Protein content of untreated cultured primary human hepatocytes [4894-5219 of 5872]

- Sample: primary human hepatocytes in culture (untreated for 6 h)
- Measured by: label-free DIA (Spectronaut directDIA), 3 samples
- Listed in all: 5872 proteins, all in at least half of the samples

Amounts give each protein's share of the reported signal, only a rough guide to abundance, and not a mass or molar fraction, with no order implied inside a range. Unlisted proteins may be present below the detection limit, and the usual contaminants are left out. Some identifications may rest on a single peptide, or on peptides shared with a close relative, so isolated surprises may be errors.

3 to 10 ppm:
- ABHD15
- ALKBH5
- ANGPTL3
- AP4S1
- ARL6IP6
- ATOX1
- BTAF1
- BTN3A3
- C9orf78
- CAMLG
- CD302
- CDK5RAP1
- CEACAM1
- CETN2
- CHAMP1
- CHMP7
- CIAO2B
- CIDEB
- COMMD1
- COX16
- CTCF
- CYLD
- DCAF5
- DIP2A/DIP2C
- DNAJC9
- DYNLT3
- ELF1
- ENPP4
- EPN3
- ERCC3
- EXD2
- EXOC6
- FAM3A
- FRA10AC1
- GCC2
- GDAP1
- GLE1
- GPRC5C
- GYS1
- HMG20A
- JOSD2
- JUN
- KDELR1
- LAMC1
- LDLRAP1
- LLPH
- LSM1
- MAP3K2
- MCM3
- METTL14
- MOSPD2
- MRPS12
- MSH3
- MT-CO3
- MTMR6
- MYO9B
- MZT2B
- NAA30
- NDRG3
- NFIB
- NHSL1
- NPPA
- NRP1
- OGFOD3
- OSBPL6
- PDE3B
- PDZD8
- PI4K2B
- PKP4
- PLEKHG3
- PLIN4
- POGLUT2
- POLR1B
- POLR3H
- PPFIA1
- PPIC
- PPP1R21
- PTPN18
- PTPRF
- RBP1
- RFC5
- RPUSD2
- RXRB
- SAP130
- SERPINA10
- SERPINA7
- SIDT2
- SLC25A32
- SLC35A2
- SLC35E1
- SLC66A2
- SMAP
- SPRYD7
- STARD4
- SYNRG
- TBCC
- TBXAS1
- TEP1
- THAP4
- TMEM35B
- TRIM47
- TRMT1L
- UBXN7
- VPS13D
- WTAP
- XYLT2
- YTHDC1
- ZC3H7A
- ZFAND1
- ZFAND6
- ZFYVE16
- ZPR1

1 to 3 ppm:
- AAGAB
- ACSS1
- ADNP
- ADO
- AFM
- AFTPH
- AGAP3
- AKAP17A
- ANAPC1
- ANG
- APBA1
- ARAP1
- ARIH2
- ARRB1
- ASDURF
- AVEN
- BCL2L11
- BRD2
- C11orf96
- C2orf49
- C5orf24
- C6orf89
- CADM1
- CALML4
- CAMK1D
- CAMKK2
- CASP10
- CBX1
- CD68
- CDAN1
- CDC37L1
- CEP170B
- CHD2
- CLEC4M/CD209
- CLTB
- CNNM3
- COL6A1
- COMMD4
- COX18
- CPEB4
- CSNK1G2/CSNK1G1/CSNK1G3
- CSTF2
- CTIF
- CUX1
- DAGLB
- DDX51
- DDX54
- DHX40
- DHX8
- DIMT1
- DMAP1
- DNAAF11
- DNAJC12
- DPAGT1
- DUS1L
- DYNLT1
- EIF1B
- EIF2AK4
- ERRFI1
- FAAH2
- FANCI
- FBXO4
- FBXO6
- FES
- FOLR2
- FRK
- FTL
- G0S2
- GCA
- GCFC2
- GFOD2
- GNL2
- GPAT3
- GPAT4
- GPATCH4
- GPLD1
- GTF2E2
- GTF3C3
- HCLS1
- HDDC2
- HMGN4
- HNF1A
- HOOK2
- IFIH1
- IKBKB
- INTS5
- IRF6
- IRS2
- IVNS1ABP
- JAK3
- KDM1A
- KLKB1
- LIAS
- LIPT2
- LRRC8A
- LRRC8D
- LRRTM1
- LSM5
- MAN1B1
- MAP2K7
- MCRIP2
- MED1
- MEST
- METAP1D
- MFSD3
- MORC3
- MORF4L1
- MRPL14
- MRPL55
- MSTO1
- MTFR1
- MTIF3
- NBN
- NEK11
- NFX1
- NGRN
- NHEJ1
- NKIRAS2
- NOM1
- NT5DC3
- PAK4
- PANK3
- PAQR9
- PDK3
- PHRF1
- PIGK
- PIK3CA
- PLCB3
- PLCG2
- PM20D2
- POLB
- POLR1G
- POLR3B
- POLRMT
- PRG4
- PRPF38A
- PRPF38B
- PTBP3
- PTPN3
- PTPN9
- PYROXD1
- RALBP1
- RALGAPB
- RASSF1
- RBM33
- RCOR3/RCOR1
- RFX1
- RINT1
- RIPOR1
- RNF149
- RNF7
- RPAP1
- RPAP3
- RPP14
- RRN3P2/RRN3
- RSBN1
- SAMD4A
- SCYL3
- SH3D19
- SLC2A10
- SLC2A8
- SLC35B1
- SLC35C2
- SLC35D1
- SLC35F6
- SLC6A1
- SMAD2
- SMARCA2
- SMCHD1
- SMG5
- SMG8
- SNIP1
- SNX7
- SPG11
- SPOUT1
- STEEP1
- STMN1
- STRBP
- SUN1
- SYF2
- TAB2
- TDRD3
- TDRKH
- TEFM
- TEX2
- TIMM10B
- TMEM131
- TMEM259
- TMEM82
- TMPRSS6
- TNFAIP8L1
- TOMM40L
- TRIM33
- TRIM38
- TTI1
- TUBB6
- TUBGCP3
- TUSC2
- UBE2F
- ULK3
- UQCC4
- UTP15
- UXT
- VRK2
- WDR37
- ZDHHC3
- ZFAND2B
- ZFYVE21
- ZNF143
- ZNF24
- ZNF330
- ZNF428
- ZNF592
- ZNF787